Title: ZMO1373 – Uncharacterized protein, Zymomonas mobilis

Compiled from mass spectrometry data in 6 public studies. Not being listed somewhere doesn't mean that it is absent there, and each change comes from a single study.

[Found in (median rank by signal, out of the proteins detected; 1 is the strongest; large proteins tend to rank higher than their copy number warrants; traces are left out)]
cultured cells: no. 820 of 1500 (6 studies, 400 to 900)

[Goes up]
cellobiose-adapted growth vs glucose growth — cell pellets of Zymomonas mobilis ZM4 expressing Caulobacter crescentus glycosyl hydrolase GH3 — 11× (n=3)
sucrose-adapted growth vs glucose growth — cell pellets of Zymomonas mobilis ZM4 expressing Caulobacter crescentus glycosyl hydrolase GH3 — 4.3× (n=3)
cellobiose-adapted growth vs glucose growth — extracellular fraction (culture supernatant) of Zymomonas mobilis ZM4 expressing Caulobacter crescentus glycosyl hydrolase GH3 — 6.8× (n=3)
sucrose-adapted growth vs glucose growth — extracellular fraction (culture supernatant) of Zymomonas mobilis ZM4 expressing Caulobacter crescentus glycosyl hydrolase GH3 — 3.2× (n=3)
aerobic vs anaerobic growth, rich medium, growth phase — Zymomonas mobilis ZM4 cells grown in rich medium with glucose — 3.1× (n=3)
aerobic vs anaerobic growth, rich medium, stationary phase — Zymomonas mobilis ZM4 cells grown in rich medium with glucose — 3× (n=3)
minimal vs rich medium, anaerobic, growth phase — Zymomonas mobilis ZM4 cells grown in minimal medium with glucose vs Zymomonas mobilis ZM4 cells grown in rich medium with glucose — 3.2× (n=3)
6 h vs first sample during ammonium-limited shift to N2 fixation — anaerobic minimal-medium cultures of Zymomonas mobilis ZM4 grown on glucose — 7.6× (n=3)
0.3 M ethanol vs untreated minimal medium — Zymomonas mobilis ZM4 cultures grown anaerobically — 2.4× (n=3)
0.6 M ethanol vs untreated minimal medium — Zymomonas mobilis ZM4 cultures grown anaerobically — 2.7× (n=3)
0.8 M ethanol vs untreated minimal medium — Zymomonas mobilis ZM4 cultures grown anaerobically — 2.3× (n=3)
0.1 M isobutanol vs untreated minimal medium — Zymomonas mobilis ZM4 cultures grown anaerobically — 2.4× (n=4)
0.15 M isobutanol vs untreated minimal medium — Zymomonas mobilis ZM4 cultures grown anaerobically — 8× (n=4)

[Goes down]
25% hydrolysate vs minimal medium — Zymomonas mobilis ZM4 cultures grown anaerobically — 2.2× (n=3)
50% hydrolysate vs minimal medium — Zymomonas mobilis ZM4 cultures grown anaerobically — 2.5× (n=3)